**Metabolites released by Enterococcus faecalis Symbioflor into a chemically defined medium**

Enterococcus faecalis Symbioflor is a probiotic strain of a common Gram-positive gut bacterium. It was grown anaerobically for 20 hours at 37 °C in the chemically defined medium ZMB1, and the cell-free spent medium was compared with uninoculated medium by HILIC LC-MS/MS in positive mode. Enterococci have an aromatic amino acid decarboxylase that converts tyrosine and phenylalanine into biogenic amines.

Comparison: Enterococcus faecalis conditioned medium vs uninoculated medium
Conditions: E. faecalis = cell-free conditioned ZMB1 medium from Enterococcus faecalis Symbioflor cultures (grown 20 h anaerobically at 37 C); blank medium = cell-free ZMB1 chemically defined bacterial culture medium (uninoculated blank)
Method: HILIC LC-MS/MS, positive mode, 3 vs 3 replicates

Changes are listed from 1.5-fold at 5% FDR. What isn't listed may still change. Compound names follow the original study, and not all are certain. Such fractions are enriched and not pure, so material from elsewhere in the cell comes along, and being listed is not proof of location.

Of 30 compounds compared, 3 were higher and none lower in “E. faecalis” than in “blank medium”.

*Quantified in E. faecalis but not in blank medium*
Tyramine: 3/3 replicates
Tyrosol: 3/3 replicates
Phenethylamine: 3/3 replicates

Tyramine and phenethylamine are the decarboxylation products of tyrosine and phenylalanine, and both are trace amines that can act on host receptors. Tyrosol is a further aromatic derivative of tyrosine.